TurboID proximity labelling around Emc6 compared with Sbh1 in Saccharomyces cerevisiae

TurboID is an evolved, highly active biotin ligase that tags proteins in its immediate vicinity with biotin within minutes, so it can record transient encounters such as those between a membrane insertase and the proteins it inserts. Here it was fused, with an HA tag, to the cytosol-facing N terminus of Emc6, a subunit of the ER membrane protein complex (EMC); cells were grown with biotin and labelled proteins were recovered on streptavidin beads after stringent washes. A strain with the same fusion on Sbh1, a subunit of the Sec61 translocon, served as the ER membrane comparison.

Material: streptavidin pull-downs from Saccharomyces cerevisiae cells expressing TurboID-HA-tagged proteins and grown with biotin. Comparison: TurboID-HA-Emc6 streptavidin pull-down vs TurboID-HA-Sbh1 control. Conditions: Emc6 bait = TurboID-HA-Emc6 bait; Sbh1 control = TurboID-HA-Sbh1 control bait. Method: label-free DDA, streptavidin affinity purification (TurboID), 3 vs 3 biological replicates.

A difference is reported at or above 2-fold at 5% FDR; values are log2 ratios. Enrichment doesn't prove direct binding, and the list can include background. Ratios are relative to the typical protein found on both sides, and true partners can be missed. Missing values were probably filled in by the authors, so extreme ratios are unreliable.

Of 791 proteins compared, 11 were enriched.

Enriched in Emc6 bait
EMC2 (ER membrane protein complex subunit 2): +5.9, q=0.003; PDR12 (ATP-dependent permease PDR12): +5.8, q=8e-06; EMC4 (ER membrane protein complex subunit 4): +5.1, q=3e-05; RTG2 (Retrograde regulation protein 2): +4.5, q=0.0006; EMC1 (ER membrane protein complex subunit 1): +3.5, q=7e-05; STV1 (V-type proton ATPase subunit a, Golgi isoform): +2.7, q=0.002; SPF1 (Endoplasmic reticulum transmembrane helix translocase): +2.6, q=2e-06; GNP1 (High-affinity glutamine permease): +1.6, q=0.03; FKS1/GSC2 (1,3-beta-glucan synthase component FKS1): +1.6, q=0.0001; YBT1 (ATP-dependent bile acid permease): +1.3, q=0.003; GAP1 (General amino-acid permease GAP1): +1.0, q=0.03.

Besides the EMC subunits EMC1, EMC2 and EMC4, most enriched proteins are multi-pass membrane proteins bound for the plasma membrane, vacuole or Golgi, such as the transporters PDR12, GNP1, GAP1 and YBT1 and the V-ATPase subunit STV1, fitting the kind of clients the EMC helps insert. RTG2, a cytosolic signalling protein, is an exception to this pattern. Proximity labelling marks neighbours and does not by itself show a direct or functional interaction.